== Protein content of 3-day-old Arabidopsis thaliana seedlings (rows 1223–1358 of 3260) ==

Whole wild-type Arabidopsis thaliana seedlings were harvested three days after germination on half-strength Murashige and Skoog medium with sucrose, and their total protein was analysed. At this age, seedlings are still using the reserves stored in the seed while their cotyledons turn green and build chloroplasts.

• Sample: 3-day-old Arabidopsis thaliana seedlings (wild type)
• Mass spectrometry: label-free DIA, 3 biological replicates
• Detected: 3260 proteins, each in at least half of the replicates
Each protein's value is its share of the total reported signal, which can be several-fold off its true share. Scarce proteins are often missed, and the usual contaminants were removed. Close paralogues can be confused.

Probable enoyl-CoA hydratase 1, peroxisomal (ECHIA): 47 ppm; AT1G56050.1: 47 ppm; Glutathione S-transferase F6 (GSTF6): 47 ppm; Probable methyltransferase PMT14 (At4g18030): 47 ppm; Thiol protease aleurain (ALEU): 47 ppm; Acyl-CoA-binding domain-containing protein 6 (ACBP6): 47 ppm; Enhancer of mRNA-decapping protein 4 (VCS): 47 ppm; Sterol 14-demethylase (CYP51G1): 47 ppm; 5-oxoprolinase 1 (OXP1): 47 ppm; Probable small nuclear ribonucleoprotein G (At2g23930): 46 ppm; Glutathione S-transferase U26 (GSTU26): 46 ppm; Calcium-transporting ATPase 4, endoplasmic reticulum-type (ECA4): 46 ppm; ER membrane protein complex subunit 10 (At1g65270): 46 ppm.
Proteasome subunit beta type-5-A (PBE1): 46 ppm; DEAD-box ATP-dependent RNA helicase 7 (RH7): 46 ppm; Protein TOPLESS (TPL): 46 ppm; Pre-mRNA-processing factor 19 homolog 2 (PRP19B): 46 ppm; Protein CELLULOSE SYNTHASE INTERACTIVE 1 (CSI1): 46 ppm; Thiohydroximate-O-sulfate sulfur/sulfate-lyase (nitrile-forming) NSP5 (NSP5): 46 ppm; Phenylalanine ammonia-lyase 2 (PAL2): 46 ppm; Nitrilase 3 (NIT3): 46 ppm; (thale cress) hypothetical protein (At1g27090): 46 ppm; Calcium-dependent protein kinase 3 (CPK3): 46 ppm; Long chain acyl-CoA synthetase 7, peroxisomal (LACS7): 46 ppm; Small ribosomal subunit protein uS12cz/uS12cy (rps12-A): 45 ppm; ACT domain-containing protein ACR11 (ACR11): 45 ppm.
DNA-directed RNA polymerase subunit beta (rpoB): 45 ppm; AT3G07480.1: 45 ppm; Cytochrome P450 97B3, chloroplastic (CYP97B3): 45 ppm; Protein TIC 22, chloroplastic (TIC22): 45 ppm; Alpha/beta-Hydrolases superfamily protein (At2g32520): 45 ppm; Splicing factor U2af small subunit A (U2AF35A/U2AF35B): 45 ppm; Endoglucanase 25 (KOR): 45 ppm; Thiohydroximate-O-sulfate sulfur/sulfate-lyase (nitrile-forming) NSP4 (NSP4): 45 ppm; T-complex protein 1 subunit zeta 1 (CCT6A): 45 ppm; Asparagine--tRNA ligase, chloroplastic/mitochondrial (SYNO): 45 ppm; Aquaporin TIP2-1 (TIP2-1): 45 ppm; Acid beta-fructofuranosidase 4, vacuolar (BFRUCT4): 45 ppm; Uncharacterized protein (At3g53560): 45 ppm.
Phosphoethanolamine N-methyltransferase 2 (NMT2): 45 ppm; Serine carboxypeptidase-like 49 (SCPL49): 44 ppm; Tropinone reductase homolog At5g06060 (At5g06060): 44 ppm; Single-stranded DNA-binding protein WHY3, chloroplastic (WHY3): 44 ppm; Transducin family protein / WD-40 repeat family protein (At3g18860): 44 ppm; NAD(P)-binding Rossmann-fold superfamily protein (At4g18810): 44 ppm; Alpha-soluble NSF attachment protein 2 (ASNAP2): 44 ppm; UDP-glycosyltransferase 75D1 (UGT75D1): 44 ppm; Large ribosomal subunit protein P1y (RPP1C): 44 ppm; Thioredoxin F2, chloroplastic (At5g16400): 44 ppm; Acetyl-CoA carboxylase 1 (ACC1): 44 ppm; Protein YCF54, chloroplastic (YCF54): 43 ppm; RGG repeats nuclear RNA binding protein C (RGGC): 43 ppm.
Metacaspase-4 (AMC4): 43 ppm; V-type proton ATPase subunit G1 (VHA-G1): 43 ppm; UspA domain-containing protein (At3g11930): 43 ppm; Nascent polypeptide-associated complex subunit alpha-like protein 3 (At5g13850): 43 ppm; Proteasome subunit alpha type-5-A (PAE1): 43 ppm; Probable inactive receptor kinase At5g16590 (At5g16590): 43 ppm; Glutathione S-transferase Z1 (GSTZ1): 43 ppm; HSR201 like protein (At4g15390): 43 ppm; Glutamyl-tRNA(Gln) amidotransferase subunit B, chloroplastic/mitochondrial (GATB): 43 ppm; Acetolactate synthase small subunit 2, chloroplastic (AHASS2): 43 ppm; Asparagine synthetase [glutamine-hydrolyzing] 2 (ASN2): 43 ppm; Proton pump-interactor 1 (PPI1): 43 ppm; Succinate--CoA ligase [ADP-forming] subunit alpha-2, mitochondrial (At5g23250): 43 ppm.
Glycerol-3-phosphate dehydrogenase SDP6, mitochondrial (SDP6): 43 ppm; Small ubiquitin-related modifier 1 (SUMO1): 43 ppm; Developmentally-regulated G-protein 3 (DRG3): 43 ppm; Dihydropyrimidine dehydrogenase (NADP(+)), chloroplastic (PYD1): 42 ppm; Delta-1-pyrroline-5-carboxylate synthase B (P5CSB): 42 ppm; Mitochondrial carnitine/acylcarnitine carrier-like protein (BOU): 42 ppm; Methylmalonate-semialdehyde dehydrogenase [acylating], mitochondrial (ALDH6B2): 42 ppm; Cell wall integrity/stress response component (At5g66090): 42 ppm; Beta-glucosidase 44 (BGLU44): 42 ppm; Reticulon-like protein B2 (RTNLB2): 42 ppm; Desiccation-like protein (At3g62730): 42 ppm; Alpha-galactosidase 3 (AGAL3): 42 ppm; AT3g15090/K15M2_24 (At3g15090): 42 ppm.
Protein disulfide-isomerase 2-3 (PDIL2-3): 42 ppm; Probable beta-D-xylosidase 2 (BXL2): 42 ppm; MD-2-related lipid recognition domain-containing protein / ML domain-containing protein (At3g11780): 42 ppm; Amidophosphoribosyltransferase 2, chloroplastic (ASE2): 42 ppm; Protein DJ-1 homolog B (DJ1B): 42 ppm; Pyrophosphate--fructose 6-phosphate 1-phosphotransferase subunit beta 2 (PFP-BETA2): 41 ppm; MLP-like protein 28 (MLP28): 41 ppm; Glycine--tRNA ligase, chloroplastic/mitochondrial 2 (EDD1): 41 ppm; Probable bifunctional methylthioribulose-1-phosphate dehydratase/enolase-phosphatase E1 (At5g53850): 41 ppm; Glutathione S-transferase U25 (GSTU25): 41 ppm; Alanine--glyoxylate aminotransferase 2 homolog 1, mitochondrial (AGT2): 41 ppm; SEC12-like protein 2 (STL2P): 41 ppm; AT1G36390.1: 41 ppm.
Short-chain dehydrogenase/reductase SDRA (SDRA): 41 ppm; Histone deacetylase HDT3 (HDT3): 41 ppm; NADPH-dependent thioredoxin reductase 3 (NTRC): 41 ppm; NADH dehydrogenase [ubiquinone] 1 alpha subcomplex subunit 13-A (MEE4/At2g33220): 41 ppm; Glutathione S-transferase L3 (GSTL3): 40 ppm; Protein BOBBER 1 (BOB1): 40 ppm; Allene oxide cyclase 4, chloroplastic (AOC4): 40 ppm; DNA repair RAD52-like protein 2, chloroplastic (RAD52-2): 40 ppm; 3-isopropylmalate dehydrogenase 2, chloroplastic (IMDH2): 40 ppm; Farnesyl pyrophosphate synthase 2 (FPS2): 40 ppm; NADH dehydrogenase [ubiquinone] iron-sulfur protein 4, mitochondrial (FRO1): 40 ppm; Long chain acyl-CoA synthetase 9, chloroplastic (LACS9): 40 ppm; Probable beta-D-xylosidase 7 (BXL7): 40 ppm.
Large ribosomal subunit protein eL42z/eL42y (RPL36AA): 40 ppm; Light-harvesting complex-like protein 3 isotype 2, chloroplastic (LIL3.2): 40 ppm; At4g29690 (At4g29690): 40 ppm; CBBY-like protein (CBBY): 40 ppm; Peroxygenase 2 (PXG2): 40 ppm; Putative GDP-L-fucose synthase 2 (GER2): 40 ppm; Cysteine--tRNA ligase 2, cytoplasmic (At5g38830): 40 ppm; Cysteine sulfinate desulfinase/cysteine desulfurase and related enzymes (At2g43945): 40 ppm; Omega-amidase, chloroplastic (NLP3): 40 ppm; AT5G08580.1: 40 ppm; Elongator complex protein 2 (ELP2): 40 ppm, found in 2 of 3; Small nuclear ribonucleoprotein SmD3b (SMD3B): 40 ppm; At1g04040/F21M11_2 (At1g04040): 40 ppm.
Dihydroorotase, mitochondrial (PYR4): 40 ppm; RRM domain-containing protein (At2g33410): 40 ppm; Protein ASPARTIC PROTEASE IN GUARD CELL 1 (ASPG1): 39 ppm; Large ribosomal subunit protein eL13x (RPL13D): 39 ppm; Ribosome production factor 2 homolog (At3g23620): 39 ppm; AT4G10750.1: 39 ppm; Large ribosomal subunit protein eL28z (RPL28A): 39 ppm; Eukaryotic translation initiation factor isoform 4E (EIF(ISO)4E): 39 ppm; 15-cis-phytoene desaturase, chloroplastic/chromoplastic (PDS): 39 ppm; GCN5-related N-acetyltransferase 8 (GNAT8): 39 ppm; Beta-fructofuranosidase, insoluble isoenzyme CWINV1 (CWINV1): 39 ppm; Adenine phosphoribosyltransferase 3 (APT3): 39 ppm; Probable nucleolar protein 5-2 (NOP5-2): 39 ppm.
Insulin-degrading enzyme-like 1, peroxisomal (PXM16): 39 ppm; Proline-tRNA ligase (DUF1680) (At5g12950): 39 ppm; Large ribosomal subunit protein eL36z (RPL36A/RPL36B): 39 ppm; Sterol carrier protein 2 (SCP2): 39 ppm; Aldose 1-epimerase (At3g17940): 39 ppm; Protein DJ-1 homolog D (DJ1D): 39 ppm.